Ala-Gly-Lys

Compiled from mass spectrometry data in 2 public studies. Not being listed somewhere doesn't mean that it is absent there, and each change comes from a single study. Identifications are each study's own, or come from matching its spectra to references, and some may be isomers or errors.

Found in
* cecal contents (Mus musculus)	1 study
* cecal contents (Mus musculus with Eggerthella lenta)	1 study
* large intestine contents (Mus musculus)	1 study
* large intestine contents (Mus musculus with Eggerthella lenta)	1 study
* small intestine contents (Mus musculus)	1 study
* small intestine contents (Mus musculus with Eggerthella lenta)	1 study
* small intestine lumen (microbial community with Homo sapiens)	1 study
* stool (microbial community with Homo sapiens)	1 study